== FA 24:2 ==

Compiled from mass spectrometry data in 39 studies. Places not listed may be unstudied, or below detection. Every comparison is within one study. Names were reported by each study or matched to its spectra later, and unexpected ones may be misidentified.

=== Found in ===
- blood plasma (Homo sapiens); 5 studies
- liver (Mus musculus); 3 studies
- blood serum (Mus musculus); 3 studies
- blood serum (Homo sapiens); 2 studies
- Huh-7 Lok cells (Homo sapiens); 2 studies
- feces (Mus musculus); 2 studies
- kidney (Mus musculus); 2 studies
- retina (Mus musculus); 2 studies
- sciatic nerve (Mus musculus); 2 studies
- blood plasma (Mus musculus); 2 studies
- basal ganglia (Mus musculus); 2 studies
- cerebellum (Mus musculus); 2 studies
- cerebral cortex (Mus musculus); 2 studies
- hippocampus (Mus musculus); 2 studies
- hypothalamus (Mus musculus); 2 studies
- medulla (Mus musculus); 2 studies
- midbrain (Mus musculus); 2 studies
- olfactory bulb (Mus musculus); 2 studies
- pons (Mus musculus); 2 studies
- thalamus (Mus musculus); 2 studies
- eggs (Aedes albopictus); 1 study
- white adipose tissue (Homo sapiens); 1 study
- Huh7 cells (Homo sapiens); 1 study
- subcutaneous adipose tissue (Homo sapiens); 1 study
- GSC 8-11 cells (Homo sapiens); 1 study
- pancreatic cyst fluid (Homo sapiens); 1 study
- skeletal muscle (Homo sapiens); 1 study
- muscle (Homo sapiens); 1 study
- umbilical cord blood plasma (Homo sapiens); 1 study
- cord blood plasma (Homo sapiens); 1 study
- A549 cells (Homo sapiens); 1 study
- A549 cells (Homo sapiens with Rickettsia parkeri); 1 study
- feces (Homo sapiens); 1 study
- blood (Homo sapiens); 1 study
- leaf (Lactuca sativa); 1 study
- brain (Mesocricetus auratus); 1 study
- adrenal gland (Mus musculus); 1 study
- brown adipose tissue (Mus musculus); 1 study
- small intestine (Mus musculus); 1 study
- white adipose tissue (Mus musculus); 1 study
- dorsal root ganglion (Mus musculus); 1 study
- skeletal muscle (Mus musculus); 1 study
- epididymal adipose tissue (Mus musculus); 1 study
- ear skin (Mus musculus); 1 study
- lung airways (Mus musculus); 1 study
- extensor digitorum longus muscle (Mus musculus); 1 study
- soleus muscle (Mus musculus); 1 study
- CD8+ T cells (Mus musculus); 1 study
- distal colon (Rattus norvegicus); 1 study
- colon (Rattus norvegicus); 1 study
- intestinal neoplasm (Rattus norvegicus); 1 study

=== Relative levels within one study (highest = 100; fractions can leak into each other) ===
- Mus musculus: pons 100, midbrain 100, thalamus 94, medulla 86, down to hippocampus 33

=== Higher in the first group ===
- blood plasma of adult C57BL/6 mice fed vitamin A deficient diet for 12 weeks | phenylhydrazine vs mock, both on vitamin A deficient diet for 12 weeks | 1.6-fold (n=8)
- serum of patients with multiple sclerosis | secondary progressive MS vs benign MS | 1.7-fold (n=13)
- colon of rats | AOM vs control | 1.7-fold (n=3)
- ear skin of mice at 10 weeks of age | Spade vs wild type at 10 weeks | 9.2-fold (n=3)
- sciatic nerve of male C57BL/6 mice | high-fat diet vs control diet, at 24 weeks | 1.8-fold (n=9)
- tibialis anterior muscle of mice | mdx/mTR vs wild type | 1.8-fold (n=6)

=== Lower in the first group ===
- serum of 6-week-old female CB-17 SCID mice | high-fat diet vs normal diet | 1.6-fold (n=5)
- cerebellum of male and female C57BL/6NCrl mice | 16 weeks vs 3 weeks old | 5.9-fold (n=16)
- colon of rats | fish oil vs control | 1.7-fold (n=3)

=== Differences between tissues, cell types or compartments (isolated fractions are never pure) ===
- Homo sapiens | cord blood vs first trimester maternal plasma | 3.9-fold higher (n=44)
- brain regions of 92-week-old wild-type C57BL/6N mice | hippocampus vs cerebral cortex | 1.7-fold lower (n=16)